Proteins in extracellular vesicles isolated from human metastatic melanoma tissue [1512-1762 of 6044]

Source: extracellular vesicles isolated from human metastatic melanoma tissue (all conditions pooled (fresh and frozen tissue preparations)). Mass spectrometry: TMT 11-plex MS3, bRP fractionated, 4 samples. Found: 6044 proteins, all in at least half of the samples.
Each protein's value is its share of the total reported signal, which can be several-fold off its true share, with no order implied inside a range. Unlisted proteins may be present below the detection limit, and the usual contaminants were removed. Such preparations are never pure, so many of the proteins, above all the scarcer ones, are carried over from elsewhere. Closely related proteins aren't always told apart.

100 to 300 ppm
ABHD10 Palmitoyl-protein thioesterase ABHD10, mitochondrial [Q9NUJ1]
ACOT1 Acyl-coenzyme A thioesterase 1 [Q86TX2]
ACP5 Tartrate-resistant acid phosphatase type 5 [P13686]
ADGRG1 Adhesion G-protein coupled receptor G1 [Q9Y653]
ADH1B All-trans-retinol dehydrogenase [NAD(+)] ADH1B [P00325]
ADH5 Alcohol dehydrogenase class-3 [P11766]
ADSS2 Adenylosuccinate synthetase isozyme 2 [P30520]
AEBP1 Adipocyte enhancer-binding protein 1 [Q8IUX7]
AGO2 Protein argonaute-2 [Q9UKV8]
AIMP1 Aminoacyl tRNA synthase complex-interacting multifunctional protein 1 [Q12904]
AKR7A2 Aflatoxin B1 aldehyde reductase member 2 [O43488]
ALDH5A1 Succinate-semialdehyde dehydrogenase, mitochondrial [P51649]
ALG13 UDP-N-acetylglucosamine transferase subunit ALG13 [Q9NP73]
ANKS1A Ankyrin repeat and SAM domain-containing protein 1A [Q92625]
AP3M1 AP-3 complex subunit mu-1 [Q9Y2T2]
APEX1 DNA repair nuclease/redox regulator APEX1 [P27695]
APLP2 Amyloid beta precursor like protein 2 [Q06481]
APOA4 Apolipoprotein A-IV [P06727]
APOL2 Apolipoprotein L2 [Q9BQE5]
ARL1 ADP-ribosylation factor-like protein 1 [P40616]
ARPC3 Actin-related protein 2/3 complex subunit 3 [O15145]
ATP5PD ATP synthase peripheral stalk subunit d, mitochondrial [O75947]
BDH1 D-beta-hydroxybutyrate dehydrogenase, mitochondrial [Q02338]
BGN Biglycan [P21810]
BLTP2 Bridge-like lipid transfer protein family member 2 [Q14667]
BLVRA Biliverdin reductase A [P53004]
BOP1 Ribosome biogenesis protein BOP1 [Q14137]
C9 Complement component C9 [P02748]
CACYBP Calcyclin-binding protein [Q9HB71]
CAPNS1 Calpain small subunit 1 [P04632]
CD9 CD9 antigen [P21926]
CDC27 Cell division cycle protein 27 homolog [P30260]
CDC42BPA Serine/threonine-protein kinase MRCK alpha [Q5VT25]
CDC42BPB Serine/threonine-protein kinase MRCK beta [Q9Y5S2]
CDS2 Phosphatidate cytidylyltransferase 2 [O95674]
CFAP20 Cilia- and flagella-associated protein 20 [Q9Y6A4]
CFB Complement factor B [P00751]
CHMP2B Charged multivesicular body protein 2b [Q9UQN3]
CHSY1 Chondroitin sulfate synthase 1 [Q86X52]
CHUK Inhibitor of nuclear factor kappa-B kinase subunit alpha [O15111]
CLASP2 CLIP-associating protein 2 [O75122]
CLCN5 H(+)/Cl(-) exchange transporter 5 [P51795]
CNDP2 Cytosolic non-specific dipeptidase [Q96KP4]
CNNM3 Metal transporter CNNM3 [Q8NE01]
CNPY2 Protein canopy homolog 2 [Q9Y2B0]
COA3 Cytochrome c oxidase assembly factor 3 homolog, mitochondrial [Q9Y2R0]
COL3A1 Collagen alpha-1(III) chain [P02461]
CORO1B Coronin-1B [Q9BR76]
COX7A2L Cytochrome c oxidase subunit 7A2-like, mitochondrial [O14548]
COX7C Cytochrome c oxidase subunit 7C, mitochondrial [P15954]
CP Ceruloplasmin [P00450]
CRELD1 Protein disulfide isomerase CRELD1 [Q96HD1]
CSK Tyrosine-protein kinase CSK [P41240]
CST3 Cystatin-C [P01034]
CSTB Cystatin-B [P04080]
CUL2 Cullin-2 [Q13617]
DCXR L-xylulose reductase [Q7Z4W1]
DDX10 Probable ATP-dependent RNA helicase DDX10 [Q13206]
DERL1 Derlin-1 [Q9BUN8]
DGKZ Diacylglycerol kinase zeta [Q13574]
DHRS1 Dehydrogenase/reductase SDR family member 1 [Q96LJ7]
DNAJA2 DnaJ homolog subfamily A member 2 [O60884]
DNAJA3 DnaJ homolog subfamily A member 3, mitochondrial [Q96EY1]
DNASE2 Deoxyribonuclease-2-alpha [O00115]
DOCK8 Dedicator of cytokinesis protein 8 [Q8NF50]
DPAGT1 UDP-N-acetylglucosamine--dolichyl-phosphate N-acetylglucosaminephosphotransferase [Q9H3H5]
DSP Desmoplakin [P15924]
DSTN Destrin [P60981]
EBNA1BP2 Probable rRNA-processing protein EBP2 [Q99848]
ECM1 Extracellular matrix protein 1 [Q16610]
EIF2A Eukaryotic translation initiation factor 2A [Q9BY44]
EIF4E Eukaryotic translation initiation factor 4E [P06730]
ELOVL5 Very long chain fatty acid elongase 5 [Q9NYP7]
EMC2 ER membrane protein complex subunit 2 [Q15006]
EML4 Echinoderm microtubule-associated protein-like 4 [Q9HC35]
EPG5 Ectopic P granules protein 5 homolog [Q9HCE0]
ERBB3 Receptor tyrosine-protein kinase erbB-3 [P21860]
EXOC8 Exocyst complex component 8 [Q8IYI6]
EXT2 Exostosin-2 [Q93063]
FAHD2A Oxaloacetate tautomerase FAHD2A, mitochondrial [Q96GK7]
FAM20B Glycosaminoglycan xylosylkinase [O75063]
FARP2 FERM, ARHGEF and pleckstrin domain-containing protein 2 [O94887]
FKBP11 Peptidyl-prolyl cis-trans isomerase FKBP11 [Q9NYL4]
FOCAD Focadhesin [Q5VW36]
FUCA1 Tissue alpha-L-fucosidase [P04066]
GAL3ST4 Galactose-3-O-sulfotransferase 4 [Q96RP7]
GAPDHS Glyceraldehyde-3-phosphate dehydrogenase, testis-specific [O14556]
GC Vitamin D-binding protein [P02774]
GLA Alpha-galactosidase A [P06280]
GLUD1 Glutamate dehydrogenase 1, mitochondrial [P00367]
GPAA1 GPI-anchor transamidase component GPAA1 [O43292]
GRPEL1 GrpE protein homolog 1, mitochondrial [Q9HAV7]
GSPT1 Eukaryotic peptide chain release factor GTP-binding subunit ERF3A [P15170]
GTPBP1 GTP-binding protein 1 [O00178]
GYS1 Glycogen [starch] synthase, muscle [P13807]
HDAC1 Histone deacetylase 1 [Q13547]
HIBADH 3-hydroxyisobutyrate dehydrogenase, mitochondrial [P31937]
HSD17B7 3-keto-steroid reductase/17-beta-hydroxysteroid dehydrogenase 7 [P56937]
HSDL2 Hydroxysteroid dehydrogenase-like protein 2 [Q6YN16]
HSPA13 Heat shock 70 kDa protein 13 [P48723]
HTRA1 Serine protease HTRA1 [Q92743]
IFNAR1 Interferon alpha/beta receptor 1 [P17181]
IGHA1 Immunoglobulin heavy constant alpha 1 [P01876]
IGHG2 Immunoglobulin heavy constant gamma 2 [P01859]
IGHG4 Immunoglobulin heavy constant gamma 4 [P01861]
IGSF8 Immunoglobulin superfamily member 8 [Q969P0]
INPP5A Inositol polyphosphate-5-phosphatase A [Q14642]
IPO4 Importin-4 [Q8TEX9]
IST1 IST1 homolog [P53990]
ITGA2 Integrin alpha-2 [P17301]
ITGA5 Integrin alpha-5 [P08648]
ITGAM Integrin alpha-M [P11215]
KLC1 Kinesin light chain 1 [Q07866]
LAMTOR1 Ragulator complex protein LAMTOR1 [Q6IAA8]
LANCL2 LanC-like protein 2 [Q9NS86]
LASP1 LIM and SH3 domain protein 1 [Q14847]
LIMA1 LIM domain and actin-binding protein 1 [Q9UHB6]
LIN7C Protein lin-7 homolog C [Q9NUP9]
LMBRD2 G-protein coupled receptor-associated protein LMBRD2 [Q68DH5]
LNPK Endoplasmic reticulum junction formation protein lunapark [Q9C0E8]
LPCAT3 Lysophospholipid acyltransferase 5 [Q6P1A2]
LRRC8A Volume-regulated anion channel subunit LRRC8A [Q8IWT6]
LRRC8D Volume-regulated anion channel subunit LRRC8D [Q7L1W4]
MAOA Amine oxidase [flavin-containing] A [P21397]
MAP1B Microtubule-associated protein 1B [P46821]
MCUR1 Mitochondrial calcium uniporter regulator 1 [Q96AQ8]
MECP2 Methyl-CpG-binding protein 2 [P51608]
MFGE8 Lactadherin [Q08431]
MGST3 Glutathione S-transferase 3, mitochondrial [O14880]
MMS19 MMS19 nucleotide excision repair protein homolog [Q96T76]
MRPL15 Large ribosomal subunit protein uL15m [Q9P015]
MRPL3 Large ribosomal subunit protein uL3m [P09001]
MRPL43 Large ribosomal subunit protein mL43 [Q8N983]
MRPL44 Large ribosomal subunit protein mL44 [Q9H9J2]
MRRF Ribosome-recycling factor, mitochondrial [Q96E11]
MTMR10 Myotubularin-related protein 10 [Q9NXD2]
MTX2 Metaxin-2 [O75431]
MYO1F Unconventional myosin-If [O00160]
NAXE NAD(P)H-hydrate epimerase [Q8NCW5]
NCBP1 Nuclear cap-binding protein subunit 1 [Q09161]
NDUFA10 NADH dehydrogenase [ubiquinone] 1 alpha subcomplex subunit 10, mitochondrial [O95299]
NDUFAF4 NADH dehydrogenase [ubiquinone] 1 alpha subcomplex assembly factor 4 [Q9P032]
NDUFS7 NADH dehydrogenase [ubiquinone] iron-sulfur protein 7, mitochondrial [O75251]
NFS1 Cysteine desulfurase [Q9Y697]
NIPA2 Magnesium transporter NIPA2 [Q8N8Q9]
NIPSNAP2 Protein NipSnap homolog 2 [O75323]
NLE1 Notchless protein homolog 1 [Q9NVX2]
NLRX1 NLR family member X1 [Q86UT6]
NME2 Nucleoside diphosphate kinase B [P22392]
NOC4L Nucleolar complex protein 4 homolog [Q9BVI4]
NSA2 Ribosome biogenesis protein NSA2 homolog [O95478]
NT5DC3 5'-nucleotidase domain-containing protein 3 [Q86UY8]
NUP155 Nuclear pore complex protein Nup155 [O75694]
PAG1 Phosphoprotein associated with glycosphingolipid-enriched microdomains 1 [Q9NWQ8]
PAICS Bifunctional phosphoribosylaminoimidazole carboxylase/phosphoribosylaminoimidazole succinocarboxamide synthetase [P22234]
PAK2 Serine/threonine-protein kinase PAK 2 [Q13177]
PCBP2 Poly(rC)-binding protein 2 [Q15366]
PDCD6 Programmed cell death protein 6 [O75340]
PEBP1 Phosphatidylethanolamine-binding protein 1 [P30086]
PEX14 Peroxisomal membrane protein PEX14 [O75381]
PGAM5 Serine/threonine-protein phosphatase PGAM5, mitochondrial [Q96HS1]
PGM3 Phosphoacetylglucosamine mutase [O95394]
PGRMC1 Membrane-associated progesterone receptor component 1 [O00264]
PIGK GPI-anchor transamidase [Q92643]
PIP4K2A Phosphatidylinositol 5-phosphate 4-kinase type-2 alpha [P48426]
PNMA3 Paraneoplastic antigen Ma3 [Q9UL41]
PODXL Podocalyxin [O00592]
POLR2E DNA-directed RNA polymerases I, II, and III subunit RPABC1 [P19388]
POLR3A DNA-directed RNA polymerase III subunit RPC1 [O14802]
PPM1G Protein phosphatase 1G [O15355]
PRKAR1A cAMP-dependent protein kinase type I-alpha regulatory subunit [P10644]
PRKAR2A cAMP-dependent protein kinase type II-alpha regulatory subunit [P13861]
PSMC4 26S proteasome regulatory subunit 6B [P43686]
PSMD14 26S proteasome non-ATPase regulatory subunit 14 [O00487]
PSME1 Proteasome activator complex subunit 1 [Q06323]
PURA Transcriptional activator protein Pur-alpha [Q00577]
PURB Transcriptional regulator protein Pur-beta [Q96QR8]
PYCR3 Pyrroline-5-carboxylate reductase 3 [Q53H96]
RAI14 Ankycorbin [Q9P0K7]
RANBP10 Ran-binding protein 10 [Q6VN20]
RAP1GDS1 Rap1 GTPase-GDP dissociation stimulator 1 [P52306]
RBMX RNA-binding motif protein, X chromosome [P38159]
RCL1 RNA 3'-terminal phosphate cyclase-like protein [Q9Y2P8]
RER1 Protein RER1 [O15258]
RHOT2 Mitochondrial Rho GTPase 2 [Q8IXI1]
RPL19 Large ribosomal subunit protein eL19 [P84098]
RPL27A Large ribosomal subunit protein uL15 [P46776]
RPL35 Large ribosomal subunit protein uL29 [P42766]
RPS15 Small ribosomal subunit protein uS19 [P62841]
RPS20 Small ribosomal subunit protein uS10 [P60866]
RPS6KA1 Ribosomal protein S6 kinase alpha-1 [Q15418]
RPSA Small ribosomal subunit protein uS2 [P08865]
RTRAF RNA transcription, translation and transport factor protein [Q9Y224]
S100A8 Protein S100-A8 [P05109]
SARS1 Serine--tRNA ligase, cytoplasmic [P49591]
SBDS Ribosome maturation protein SBDS [Q9Y3A5]
SCFD1 Sec1 family domain-containing protein 1 [Q8WVM8]
SCRIB Protein scribble homolog [Q14160]
SEPTIN7 Septin-7 [Q16181]
SH3GL1 Endophilin-A2 [Q99961]
SLC15A4 Solute carrier family 15 member 4 [Q8N697]
SLC16A1 Monocarboxylate transporter 1 [P53985]
SLC16A3 Monocarboxylate transporter 4 [O15427]
SLC30A6 Zinc transporter 6 [Q6NXT4]
SLC35B3 Adenosine 3'-phospho 5'-phosphosulfate transporter 2 [Q9H1N7]
SLC6A15 Sodium-dependent neutral amino acid transporter B(0)AT2 [Q9H2J7]
SNTB1 Beta-1-syntrophin [Q13884]
SNX14 Sorting nexin-14 [Q9Y5W7]
SNX27 Sorting nexin-27 [Q96L92]
SOD2 Superoxide dismutase [Mn], mitochondrial [P04179]
SPAG9 C-Jun-amino-terminal kinase-interacting protein 4 [O60271]
SPON2 Spondin-2 [Q9BUD6]
ST3GAL6 Type 2 lactosamine alpha-2,3-sialyltransferase [Q9Y274]
STAT2 Signal transducer and activator of transcription 2 [P52630]
STS Steryl-sulfatase [P08842]
STX4 Syntaxin-4 [Q12846]
TECR Very-long-chain enoyl-CoA reductase [Q9NZ01]
THOC1 THO complex subunit 1 [Q96FV9]
THOC2 THO complex subunit 2 [Q8NI27]
TIMM44 Mitochondrial import inner membrane translocase subunit TIM44 [O43615]
TM7SF3 Transmembrane 7 superfamily member 3 [Q9NS93]
TMEM63A Mechanosensitive cation channel TMEM63A [O94886]
TMTC3 Protein O-mannosyl-transferase TMTC3 [Q6ZXV5]
TOR1A Torsin-1A [O14656]
TPST1 Protein-tyrosine sulfotransferase 1 [O60507]
TRAPPC11 Trafficking protein particle complex subunit 11 [Q7Z392]
TRAPPC12 Trafficking protein particle complex subunit 12 [Q8WVT3]
TRAPPC3 Trafficking protein particle complex subunit 3 [O43617]
TRIM25 E3 ubiquitin/ISG15 ligase TRIM25 [Q14258]
TSG101 Tumor susceptibility gene 101 protein [Q99816]
TTI1 TELO2-interacting protein 1 homolog [O43156]
TTYH2 Protein tweety homolog 2 [Q9BSA4]
TUBB Tubulin beta chain [P07437]
TXNL1 Thioredoxin-like protein 1 [O43396]
UBAC2 Ubiquitin-associated domain-containing protein 2 [Q8NBM4]
UBE2M NEDD8-conjugating enzyme Ubc12 [P61081]
UBE3A Ubiquitin-protein ligase E3A [Q05086]
UMPS Uridine 5'-monophosphate synthase [P11172]
UNC13D Protein unc-13 homolog D [Q70J99]
UNC93B1 Protein unc-93 homolog B1 [Q9H1C4]
UQCC1 Ubiquinol-cytochrome c reductase complex assembly factor 1 [Q9NVA1]
UQCRH Cytochrome b-c1 complex subunit 6, mitochondrial [P07919]
USO1 General vesicular transport factor p115 [O60763]
USP10 Ubiquitin carboxyl-terminal hydrolase 10 [Q14694]
VAPA Vesicle-associated membrane protein-associated protein A [Q9P0L0]
VPS11 Vacuolar protein sorting-associated protein 11 homolog [Q9H270]
VPS33A Vacuolar protein sorting-associated protein 33A [Q96AX1]
VTI1B Vesicle transport through interaction with t-SNAREs homolog 1B [Q9UEU0]
XAB2 Pre-mRNA-splicing factor SYF1 [Q9HCS7]
YTHDC2 3'-5' RNA helicase YTHDC2 [Q9H6S0]
YWHAB 14-3-3 protein beta/alpha [P31946]